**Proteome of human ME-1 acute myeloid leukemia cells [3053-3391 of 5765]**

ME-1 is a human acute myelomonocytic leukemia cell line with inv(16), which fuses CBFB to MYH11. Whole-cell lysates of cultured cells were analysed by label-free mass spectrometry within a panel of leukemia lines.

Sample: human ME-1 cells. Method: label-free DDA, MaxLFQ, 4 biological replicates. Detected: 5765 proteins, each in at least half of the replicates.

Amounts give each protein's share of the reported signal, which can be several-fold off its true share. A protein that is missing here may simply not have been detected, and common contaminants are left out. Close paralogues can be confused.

3053. WDR44 WD repeat-containing protein 44 [31 ppm]
3054. LSM1 U6 snRNA-associated Sm-like protein LSm1 [31 ppm]
3055. ORC3 Origin recognition complex subunit 3 [31 ppm]
3056. CTDSPL2 CTD small phosphatase-like protein 2 [31 ppm]
3057. STK39 STE20/SPS1-related proline-alanine-rich protein kinase [31 ppm]
3058. PTPN2 Tyrosine-protein phosphatase non-receptor type 2 [31 ppm]
3059. PDPR Pyruvate dehydrogenase phosphatase regulatory subunit, mitochondrial [31 ppm]
3060. PELO Protein pelota homolog [31 ppm]
3061. IFITM3 Interferon-induced transmembrane protein 3 [31 ppm]
3062. PURA Transcriptional activator protein Pur-alpha [31 ppm]
3063. EXOSC8 Exosome complex component RRP43 [31 ppm]
3064. PEX19/DCAF8 Peroxisomal biogenesis factor 19 [31 ppm]
3065. MARK2 Serine/threonine-protein kinase MARK2 [31 ppm]
3066. OTUD4 OTU domain-containing protein 4 [31 ppm]
3067. FN3KRP Ketosamine-3-kinase [31 ppm]
3068. RPTOR Regulatory-associated protein of mTOR [31 ppm]
3069. ATP6V0A1 V-type proton ATPase 116 kDa subunit a 1 [31 ppm]
3070. CARS2 Probable cysteine--tRNA ligase, mitochondrial [31 ppm]
3071. UAP1L1 UDP-N-acetylhexosamine pyrophosphorylase-like protein 1 [31 ppm]
3072. NCOR2 Nuclear receptor corepressor 2 [31 ppm]
3073. ZMYM2 Zinc finger MYM-type protein 2 [31 ppm]
3074. UQCC1 Ubiquinol-cytochrome c reductase complex assembly factor 1 [31 ppm]
3075. NDUFA2 NADH dehydrogenase [ubiquinone] 1 alpha subcomplex subunit 2 [31 ppm]
3076. TRIP12 E3 ubiquitin-protein ligase TRIP12 [31 ppm]
3077. RABEP1 Rab GTPase-binding effector protein 1 [31 ppm]
3078. NDUFAF1 Complex I intermediate-associated protein 30, mitochondrial [31 ppm]
3079. INPP5B Type II inositol 1,4,5-trisphosphate 5-phosphatase [31 ppm]
3080. MRPS28 Small ribosomal subunit protein bS1m [31 ppm]
3081. NOM1 Nucleolar MIF4G domain-containing protein 1 [31 ppm]
3082. TACO1 Translational activator of cytochrome c oxidase 1 [31 ppm]
3083. HIRIP3 HIRA-interacting protein 3 [31 ppm]
3084. ELP2 Elongator complex protein 2 [31 ppm]
3085. MRPS14 Small ribosomal subunit protein uS14m [31 ppm]
3086. TMX4 Thioredoxin-related transmembrane protein 4 [31 ppm]
3087. HLA-DQB1 HLA class II histocompatibility antigen, DQ beta 1 chain [31 ppm]
3088. DRG2 Developmentally-regulated GTP-binding protein 2 [30 ppm]
3089. LEMD3 Inner nuclear membrane protein Man1 [30 ppm]
3090. CPNE2 Copine-2 [30 ppm]
3091. EMSY BRCA2-interacting transcriptional repressor EMSY [30 ppm]
3092. CALCOCO2 Calcium-binding and coiled-coil domain-containing protein 2 [30 ppm]
3093. KIF13B Kinesin-like protein KIF13B [30 ppm]
3094. F11R Junctional adhesion molecule A [30 ppm]
3095. PSMG2 Proteasome assembly chaperone 2 [30 ppm]
3096. URB2 Unhealthy ribosome biogenesis protein 2 homolog [30 ppm]
3097. SHOC2 Leucine-rich repeat protein SHOC-2 [30 ppm]
3098. MAX Protein max [30 ppm]
3099. APAF1 Apoptotic protease-activating factor 1 [30 ppm]
3100. NIPSNAP3A Protein NipSnap homolog 3A [30 ppm]
3101. FHIP2A FHF complex subunit HOOK interacting protein 2A [30 ppm]
3102. WIPF1 WAS/WASL-interacting protein family member 1 [30 ppm]
3103. GPALPP1 GPALPP motifs-containing protein 1 [30 ppm]
3104. FAM50A Protein FAM50A [30 ppm]
3105. SPOUT1 28S rRNA (uridine-N(3))-methyltransferase [30 ppm]
3106. GAA Lysosomal alpha-glucosidase [30 ppm]
3107. CEP350 Centrosome-associated protein 350 [30 ppm]
3108. KIF4A Chromosome-associated kinesin KIF4A [30 ppm]
3109. CREBBP CREB-binding protein [30 ppm]
3110. SSBP3 Single-stranded DNA-binding protein 3 [30 ppm]
3111. MRPL23 Large ribosomal subunit protein uL23m [30 ppm]
3112. RAB9A Ras-related protein Rab-9A [30 ppm]
3113. CTSB Cathepsin B [30 ppm]
3114. GTF2E1 General transcription factor IIE subunit 1 [30 ppm]
3115. SYNE1 Nesprin-1 [30 ppm]
3116. AP2S1 AP-2 complex subunit sigma [30 ppm]
3117. IGBP1 Immunoglobulin-binding protein 1 [30 ppm]
3118. NDUFB3 NADH dehydrogenase [ubiquinone] 1 beta subcomplex subunit 3 [30 ppm]
3119. ZMYM4 Zinc finger MYM-type protein 4 [30 ppm]
3120. NBEAL2 Neurobeachin-like protein 2 [30 ppm]
3121. INTS14 Integrator complex subunit 14 [30 ppm]
3122. GBP5 Guanylate-binding protein 5 [30 ppm]
3123. NCAPD3 Condensin-2 complex subunit D3 [30 ppm]
3124. ANXA5 Annexin A5 [30 ppm]
3125. POLB DNA polymerase beta [30 ppm]
3126. ARFGEF2 Brefeldin A-inhibited guanine nucleotide-exchange protein 2 [30 ppm]
3127. MRPL2 Large ribosomal subunit protein uL2m [30 ppm]
3128. RABEP2 Rab GTPase-binding effector protein 2 [30 ppm]
3129. STRN4 Striatin-4 [30 ppm]
3130. KAT7 Histone acetyltransferase KAT7 [30 ppm]
3131. ABCB1 ATP-dependent translocase ABCB1 [30 ppm]
3132. GTF3C4 General transcription factor 3C polypeptide 4 [30 ppm]
3133. POLR1F DNA-directed RNA polymerase I subunit RPA43 [30 ppm]
3134. NFATC2 Nuclear factor of activated T-cells, cytoplasmic 2 [30 ppm]
3135. QTRT2 Queuine tRNA-ribosyltransferase accessory subunit 2 [30 ppm]
3136. POLD3 DNA polymerase delta subunit 3 [30 ppm]
3137. PRSS21 Testisin [30 ppm]
3138. BAIAP2 BAR/IMD domain-containing adapter protein 2 [30 ppm]
3139. EMILIN1 EMILIN-1 [30 ppm]
3140. RAB4A Ras-related protein Rab-4A [30 ppm]
3141. SLC16A3 Monocarboxylate transporter 4 [30 ppm]
3142. ABCC1 Multidrug resistance-associated protein 1 [30 ppm]
3143. C9orf78 Splicing factor C9orf78 [30 ppm]
3144. ASCC2 Activating signal cointegrator 1 complex subunit 2 [30 ppm]
3145. LACTB Serine beta-lactamase-like protein LACTB, mitochondrial [29 ppm]
3146. CDK2 Cyclin-dependent kinase 2 [29 ppm]
3147. LCP2 Lymphocyte cytosolic protein 2 [29 ppm]
3148. LAT2 Linker for activation of T-cells family member 2 [29 ppm]
3149. LANCL1 Glutathione S-transferase LANCL1 [29 ppm]
3150. SLC39A7 Zinc transporter SLC39A7 [29 ppm]
3151. LIMD1 LIM domain-containing protein 1 [29 ppm]
3152. VMA21 Vacuolar ATPase assembly integral membrane protein VMA21 [29 ppm]
3153. DHPS Deoxyhypusine synthase [29 ppm]
3154. AAMDC Mth938 domain-containing protein [29 ppm]
3155. CHTF18 Chromosome transmission fidelity protein 18 homolog [29 ppm]
3156. RGS10 Regulator of G-protein signaling 10 [29 ppm]
3157. ARAF Serine/threonine-protein kinase A-Raf [29 ppm]
3158. MRPL40 Large ribosomal subunit protein mL40 [29 ppm]
3159. IMP3 U3 small nucleolar ribonucleoprotein protein IMP3 [29 ppm]
3160. ALKBH1 Nucleic acid dioxygenase ALKBH1 [29 ppm]
3161. NDUFB5 NADH dehydrogenase [ubiquinone] 1 beta subcomplex subunit 5, mitochondrial [29 ppm]
3162. INTS9 Integrator complex subunit 9 [29 ppm]
3163. DHX38 Pre-mRNA-splicing factor ATP-dependent RNA helicase PRP16 [29 ppm]
3164. NDUFB1 NADH dehydrogenase [ubiquinone] 1 beta subcomplex subunit 1 [29 ppm]
3165. NLRX1 NLR family member X1 [29 ppm]
3166. POGLUT2 Protein O-glucosyltransferase 2 [29 ppm]
3167. FCGR1A/FCGR1BP High affinity immunoglobulin gamma Fc receptor I [29 ppm]
3168. THNSL1 Threonine synthase-like 1 [29 ppm]
3169. CHAF1A Chromatin assembly factor 1 subunit A [29 ppm]
3170. ACAD8 Isobutyryl-CoA dehydrogenase, mitochondrial [29 ppm]
3171. CENPV Centromere protein V [29 ppm]
3172. TOE1 Target of EGR1 protein 1 [29 ppm]
3173. LIPA Lysosomal acid lipase/cholesteryl ester hydrolase [29 ppm]
3174. PRIM2 DNA primase large subunit [29 ppm]
3175. UTP23 rRNA-processing protein UTP23 homolog [29 ppm]
3176. MRPL16 Large ribosomal subunit protein uL16m [29 ppm]
3177. PLBD2 Putative phospholipase B-like 2 [29 ppm]
3178. LYSMD2 LysM and putative peptidoglycan-binding domain-containing protein 2 [29 ppm]
3179. CROCC Rootletin [29 ppm]
3180. TAB1 TGF-beta-activated kinase 1 and MAP3K7-binding protein 1 [29 ppm]
3181. NFKB2 Nuclear factor NF-kappa-B p100 subunit [29 ppm]
3182. BPNT2 Golgi-resident adenosine 3',5'-bisphosphate 3'-phosphatase [29 ppm]
3183. GADD45GIP1 Large ribosomal subunit protein mL64 [29 ppm]
3184. MECR Enoyl-[acyl-carrier-protein] reductase, mitochondrial [29 ppm]
3185. COX15 Heme A synthase COX15 [29 ppm]
3186. RNGTT mRNA-capping enzyme [28 ppm]
3187. PRCC Proline-rich protein PRCC [28 ppm]
3188. MON2 Protein MON2 homolog [28 ppm]
3189. EPN1 Epsin-1 [28 ppm]
3190. ERGIC3 Endoplasmic reticulum-Golgi intermediate compartment protein 3 [28 ppm]
3191. HAX1 HCLS1-associated protein X-1 [28 ppm]
3192. FLAD1 FAD synthase [28 ppm]
3193. SRP19 Signal recognition particle 19 kDa protein [28 ppm]
3194. RPUSD2 Pseudouridylate synthase RPUSD2 [28 ppm]
3195. SLC25A15 Mitochondrial ornithine transporter 1 [28 ppm]
3196. GOLGA8R Golgin subfamily A member 8R [28 ppm]
3197. MGAT2 Alpha-1,6-mannosyl-glycoprotein 2-beta-N-acetylglucosaminyltransferase [28 ppm]
3198. INF2 Inverted formin-2 [28 ppm]
3199. BST1 ADP-ribosyl cyclase/cyclic ADP-ribose hydrolase 2 [28 ppm]
3200. BRD8 Bromodomain-containing protein 8 [28 ppm]
3201. RANBP9 Ran-binding protein 9 [28 ppm]
3202. HACL1 2-hydroxyacyl-CoA lyase 1 [28 ppm]
3203. VPS45 Vacuolar protein sorting-associated protein 45 [28 ppm]
3204. IRAK3 Interleukin-1 receptor-associated kinase 3 [28 ppm]
3205. ANKRD13A Ankyrin repeat domain-containing protein 13A [28 ppm]
3206. VAC14 Protein VAC14 homolog [28 ppm]
3207. DNASE2 Deoxyribonuclease-2-alpha [28 ppm]
3208. TRAFD1 TRAF-type zinc finger domain-containing protein 1 [28 ppm]
3209. SSU72 RNA polymerase II subunit A C-terminal domain phosphatase SSU72 [28 ppm]
3210. CHLSN Protein cholesin [28 ppm]
3211. PRPSAP1 Phosphoribosyl pyrophosphate synthase-associated protein 1 [28 ppm]
3212. NDUFAF3 NADH dehydrogenase [ubiquinone] 1 alpha subcomplex assembly factor 3 [28 ppm]
3213. SFXN4 Sideroflexin-4 [28 ppm]
3214. NUDT8 Mitochondrial coenzyme A diphosphatase NUDT8 [28 ppm]
3215. RLIG1 RNA ligase 1 [28 ppm]
3216. SLC2A1 Solute carrier family 2, facilitated glucose transporter member 1 [28 ppm]
3217. BAG1 BAG family molecular chaperone regulator 1 [28 ppm]
3218. TTC9C Tetratricopeptide repeat protein 9C [28 ppm]
3219. YTHDF1 YTH domain-containing family protein 1 [28 ppm]
3220. RALBP1 RalA-binding protein 1 [28 ppm]
3221. MAZ Myc-associated zinc finger protein [28 ppm]
3222. LANCL2 LanC-like protein 2 [28 ppm]
3223. SNAPIN SNARE-associated protein Snapin [28 ppm]
3224. FLOT1 Flotillin-1 [28 ppm]
3225. PGM3 Phosphoacetylglucosamine mutase [28 ppm]
3226. RAB7B Ras-related protein Rab-7b [28 ppm]
3227. RNF113A E3 ubiquitin-protein ligase RNF113A [28 ppm]
3228. PGGT1B Geranylgeranyl transferase type-1 subunit beta [28 ppm]
3229. TOR3A Torsin-3A [28 ppm]
3230. HPF1 Histone PARylation factor 1 [28 ppm]
3231. TAF6 Transcription initiation factor TFIID subunit 6 [28 ppm]
3232. LEO1 RNA polymerase-associated protein LEO1 [28 ppm]
3233. MRPL54 Large ribosomal subunit protein mL54 [28 ppm]
3234. NEK7 Serine/threonine-protein kinase Nek7 [28 ppm]
3235. ZNF22 Zinc finger protein 22 [28 ppm]
3236. VPS28 Vacuolar protein sorting-associated protein 28 homolog [27 ppm]
3237. PCNT Pericentrin [27 ppm]
3238. UPF3B Regulator of nonsense transcripts 3B [27 ppm]
3239. BCKDHB 2-oxoisovalerate dehydrogenase subunit beta, mitochondrial [27 ppm]
3240. CDKN2C Cyclin-dependent kinase 4 inhibitor C [27 ppm]
3241. EIF2AK4 eIF-2-alpha kinase GCN2 [27 ppm]
3242. ZNF451 E3 SUMO-protein ligase ZNF451 [27 ppm]
3243. TNFAIP8 Tumor necrosis factor alpha-induced protein 8 [27 ppm]
3244. VAMP7 Vesicle-associated membrane protein 7 [27 ppm]
3245. CHD3 Chromodomain-helicase-DNA-binding protein 3 [27 ppm]
3246. USP28 Ubiquitin carboxyl-terminal hydrolase 28 [27 ppm]
3247. DUSP3 Dual specificity protein phosphatase 3 [27 ppm]
3248. ARL1 ADP-ribosylation factor-like protein 1 [27 ppm]
3249. UBL4A Ubiquitin-like protein 4A [27 ppm]
3250. RCC1L RCC1-like G exchanging factor-like protein [27 ppm]
3251. NUDCD3 NudC domain-containing protein 3 [27 ppm]
3252. WDR55 WD repeat-containing protein 55 [27 ppm]
3253. TBC1D22A TBC1 domain family member 22A [27 ppm]
3254. ZMAT2 Zinc finger matrin-type protein 2 [27 ppm]
3255. RAB44 Ras-related protein Rab-44 [27 ppm]
3256. CIP2A Protein CIP2A [27 ppm]
3257. CSRP1 Cysteine and glycine-rich protein 1 [27 ppm]
3258. GALK2 N-acetylgalactosamine kinase [27 ppm]
3259. DDX55 ATP-dependent RNA helicase DDX55 [27 ppm]
3260. PHKA2 Phosphorylase b kinase regulatory subunit alpha, liver isoform [27 ppm]
3261. SKAP2 Src kinase-associated phosphoprotein 2 [27 ppm]
3262. INTS7 Integrator complex subunit 7 [27 ppm]
3263. CPSF4 Cleavage and polyadenylation specificity factor subunit 4 [27 ppm]
3264. COX7B Cytochrome c oxidase subunit 7B, mitochondrial [27 ppm]
3265. UBE2E2 Ubiquitin-conjugating enzyme E2 E2 [27 ppm]
3266. MRPL20 Large ribosomal subunit protein bL20m [27 ppm]
3267. EXOC6 Exocyst complex component 6 [27 ppm]
3268. UBE2T Ubiquitin-conjugating enzyme E2 T [27 ppm]
3269. IMP4 U3 small nucleolar ribonucleoprotein protein IMP4 [27 ppm]
3270. CRLF3 Cytokine receptor-like factor 3 [27 ppm]
3271. TOR4A Torsin-4A [27 ppm]
3272. MT-CO1 Cytochrome c oxidase subunit 1 [27 ppm]
3273. CNOT11 CCR4-NOT transcription complex subunit 11 [27 ppm]
3274. LZIC Protein LZIC [27 ppm]
3275. HLA-E HLA class I histocompatibility antigen, alpha chain E [27 ppm]
3276. PIH1D1 PIH1 domain-containing protein 1 [27 ppm]
3277. NSUN4 5-cytosine rRNA methyltransferase NSUN4 [27 ppm]
3278. DNAJB12 DnaJ homolog subfamily B member 12 [27 ppm]
3279. CLPTM1L Lipid scramblase CLPTM1L [27 ppm]
3280. HSF1 Heat shock factor protein 1 [27 ppm]
3281. GHITM Growth hormone-inducible transmembrane protein [27 ppm]
3282. SYAP1 Synapse-associated protein 1 [27 ppm]
3283. IGLL1 Immunoglobulin lambda-like polypeptide 1 [27 ppm]
3284. ARHGAP9 Rho GTPase-activating protein 9 [27 ppm]
3285. NSA2 Ribosome biogenesis protein NSA2 homolog [26 ppm]
3286. MBD2 Methyl-CpG-binding domain protein 2 [26 ppm]
3287. AK6 Adenylate kinase isoenzyme 6 [26 ppm]
3288. PTEN Phosphatidylinositol 3,4,5-trisphosphate 3-phosphatase and dual-specificity protein phosphatase PTEN [26 ppm]
3289. HEATR5B HEAT repeat-containing protein 5B [26 ppm]
3290. ATXN2 Ataxin-2 [26 ppm]
3291. C8orf33 UPF0488 protein C8orf33 [26 ppm]
3292. CCNK Cyclin-K [26 ppm]
3293. CHMP2A Charged multivesicular body protein 2a [26 ppm]
3294. TRAPPC12 Trafficking protein particle complex subunit 12 [26 ppm]
3295. TXNDC9 Thioredoxin domain-containing protein 9 [26 ppm]
3296. MSRB3 Methionine-R-sulfoxide reductase B3 [26 ppm]
3297. DHRS4 Dehydrogenase/reductase SDR family member 4 [26 ppm]
3298. ANKRD28 Serine/threonine-protein phosphatase 6 regulatory ankyrin repeat subunit A [26 ppm]
3299. MED12 Mediator of RNA polymerase II transcription subunit 12 [26 ppm]
3300. ANKRD27 Ankyrin repeat domain-containing protein 27 [26 ppm]
3301. CAMSAP1 Calmodulin-regulated spectrin-associated protein 1 [26 ppm]
3302. EMC8 ER membrane protein complex subunit 8 [26 ppm]
3303. GTF3C2 General transcription factor 3C polypeptide 2 [26 ppm]
3304. DMAP1 DNA methyltransferase 1-associated protein 1 [26 ppm]
3305. UBE2G2 Ubiquitin-conjugating enzyme E2 G2 [26 ppm]
3306. ANO6 Anoctamin-6 [26 ppm]
3307. FASTKD5 FAST kinase domain-containing protein 5, mitochondrial [26 ppm]
3308. RFT1 Man(5)GlcNAc(2)-PP-dolichol translocation protein RFT1 [26 ppm]
3309. EXOSC7 Exosome complex component RRP42 [26 ppm]
3310. TDP1 Tyrosyl-DNA phosphodiesterase 1 [26 ppm]
3311. MPDU1 Mannose-P-dolichol utilization defect 1 protein [26 ppm]
3312. PDE7A High affinity 3',5'-cyclic-AMP phosphodiesterase 7A [26 ppm]
3313. GATD1 Glutamine amidotransferase-like class 1 domain-containing protein 1 [26 ppm]
3314. ATRIP ATR-interacting protein [26 ppm]
3315. UNC119B Protein unc-119 homolog B [26 ppm]
3316. HLTF Helicase-like transcription factor [26 ppm]
3317. DDX28 Probable ATP-dependent RNA helicase DDX28 [26 ppm]
3318. IRAK4 Interleukin-1 receptor-associated kinase 4 [26 ppm]
3319. ATP6V1D V-type proton ATPase subunit D [26 ppm]
3320. PDLIM5 PDZ and LIM domain protein 5 [26 ppm]
3321. MAP3K7 Mitogen-activated protein kinase kinase kinase 7 [26 ppm]
3322. CDC23 Cell division cycle protein 23 homolog [26 ppm]
3323. CENPB Major centromere autoantigen B [26 ppm]
3324. H7C417 CRAL-TRIO domain-containing protein [26 ppm]
3325. CCDC9 Coiled-coil domain-containing protein 9 [26 ppm]
3326. PAXBP1 PAX3- and PAX7-binding protein 1 [26 ppm]
3327. STRN3 Striatin-3 [26 ppm]
3328. RRN3 RNA polymerase I-specific transcription initiation factor RRN3 [26 ppm]
3329. SLC1A4 Neutral amino acid transporter A [26 ppm]
3330. GSK3B Glycogen synthase kinase-3 beta [26 ppm]
3331. BDH2 Dehydrogenase/reductase SDR family member 6 [26 ppm]
3332. ALG8 Dolichyl pyrophosphate Glc1Man9GlcNAc2 alpha-1,3-glucosyltransferase [26 ppm]
3333. NDUFB7 NADH dehydrogenase [ubiquinone] 1 beta subcomplex subunit 7 [26 ppm]
3334. NXT2 NTF2-related export protein 2 [26 ppm]
3335. LYPLAL1 Lysophospholipase-like protein 1 [26 ppm]
3336. MED23 Mediator of RNA polymerase II transcription subunit 23 [26 ppm]
3337. PIR Pirin [25 ppm]
3338. TIMM8A Mitochondrial import inner membrane translocase subunit Tim8 A [25 ppm]
3339. ANAPC7 Anaphase-promoting complex subunit 7 [25 ppm]
3340. MRPL28 Large ribosomal subunit protein bL28m [25 ppm]
3341. TMED8 Protein TMED8 [25 ppm]
3342. MECP2 Methyl-CpG-binding protein 2 [25 ppm]
3343. COX7A2L Cytochrome c oxidase subunit 7A2-like, mitochondrial [25 ppm]
3344. MANBA Beta-mannosidase [25 ppm]
3345. TARBP1 tRNA (guanosine(18)-2'-O)-methyltransferase TARBP1 [25 ppm]
3346. FBXW9 F-box/WD repeat-containing protein 9 [25 ppm]
3347. BICD2 Protein bicaudal D homolog 2 [25 ppm]
3348. GPATCH4 G patch domain-containing protein 4 [25 ppm]
3349. MRPL27 Large ribosomal subunit protein bL27m [25 ppm]
3350. KAT8 Histone acetyltransferase KAT8 [25 ppm]
3351. CDK2AP1/CDK2AP2 Cyclin-dependent kinase 2-associated protein 1 [25 ppm]
3352. MPHOSPH8 M-phase phosphoprotein 8 [25 ppm]
3353. TUBB2B Tubulin beta-2B chain [25 ppm]
3354. PNKP Bifunctional polynucleotide phosphatase/kinase [25 ppm]
3355. BMI1 Polycomb complex protein BMI-1 [25 ppm]
3356. SPCS1 Signal peptidase complex subunit 1 [25 ppm]
3357. PLEKHF2 Pleckstrin homology domain-containing family F member 2 [25 ppm]
3358. PRKAG1 5'-AMP-activated protein kinase subunit gamma-1 [25 ppm]
3359. STX18 Syntaxin-18 [25 ppm]
3360. RNF126 E3 ubiquitin-protein ligase RNF126 [25 ppm]
3361. CLPTM1 Putative lipid scramblase CLPTM1 [25 ppm]
3362. PTTG1IP Pituitary tumor-transforming gene 1 protein-interacting protein [25 ppm]
3363. TGOLN2 Trans-Golgi network integral membrane protein 2 [25 ppm]
3364. SNF8 Vacuolar-sorting protein SNF8 [25 ppm]
3365. KIAA1143 Uncharacterized protein KIAA1143 [25 ppm]
3366. VWA8 von Willebrand factor A domain-containing protein 8 [25 ppm]
3367. GK/GK3 Glycerol kinase [25 ppm]
3368. GNE Bifunctional UDP-N-acetylglucosamine 2-epimerase/N-acetylmannosamine kinase [25 ppm]
3369. TMEM30A Cell cycle control protein 50A [25 ppm]
3370. HEXIM1 Protein HEXIM1 [25 ppm]
3371. GCAT 2-amino-3-ketobutyrate coenzyme A ligase, mitochondrial [25 ppm]
3372. RBM33 RNA-binding protein 33 [25 ppm]
3373. ARMT1 Damage-control phosphatase ARMT1 [25 ppm]
3374. COG5 Conserved oligomeric Golgi complex subunit 5 [25 ppm]
3375. EIF1AD Probable RNA-binding protein EIF1AD [25 ppm]
3376. VPS4A Vacuolar protein sorting-associated protein 4A [25 ppm]
3377. PAN3 PAN2-PAN3 deadenylation complex subunit PAN3 [25 ppm]
3378. CD82 CD82 antigen [25 ppm]
3379. TOR1AIP2 Torsin-1A-interacting protein 2 [25 ppm]
3380. C19orf53 Leydig cell tumor 10 kDa protein homolog [25 ppm]
3381. TRAPPC11 Trafficking protein particle complex subunit 11 [25 ppm]
3382. ZGPAT Zinc finger CCCH-type with G patch domain-containing protein [25 ppm]
3383. MTF2 Metal-response element-binding transcription factor 2 [25 ppm]
3384. NAGK N-acetyl-D-glucosamine kinase [25 ppm]
3385. UGDH UDP-glucose 6-dehydrogenase [24 ppm]
3386. DERL1 Derlin-1 [24 ppm]
3387. NR3C1 Glucocorticoid receptor [24 ppm]
3388. USP34 Ubiquitin carboxyl-terminal hydrolase 34 [24 ppm]
3389. MAIP1 m-AAA protease-interacting protein 1, mitochondrial [24 ppm]
3390. PLEKHO2 Pleckstrin homology domain-containing family O member 2 [24 ppm]
3391. NOL7 U3 small nucleolar RNA-associated protein NOL7 [24 ppm]